Pseudomonas aeruginosa rnhB, Ribonuclease HII

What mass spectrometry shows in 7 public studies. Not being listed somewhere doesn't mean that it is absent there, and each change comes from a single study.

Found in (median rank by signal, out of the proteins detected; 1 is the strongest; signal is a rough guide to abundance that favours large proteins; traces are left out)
  cultured cells (Pseudomonas aeruginosa with Pseudomonas phage phiKZ) | rank 1400 of 3300 (1 study)
  cultured cells | rank 1500 of 3100 (4 studies, 1200 to 2500)

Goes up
  oxaborole-resistant mutant 11 vs wild type — Pseudomonas aeruginosa cultured in LB medium to early stationary phase — 1.7x (n=4)
  nutrient-replete growth vs 48 h nitrogen starvation — Pseudomonas aeruginosa UCBPP-PA14 cells in MOPS minimal medium — 13x (n=4)

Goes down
  piperacillin (4 h) vs untreated 4 h control — Pseudomonas aeruginosa clinical isolate LESB58 grown in cation-adjusted Mueller-Hinton broth — 1.6x (n=4)
  6 h vs 1 h of growth — Pseudomonas aeruginosa PA14 liquid cultures — 2x (n=4)
  10 h vs 1 h of growth — Pseudomonas aeruginosa PA14 liquid cultures — 2.4x (n=4)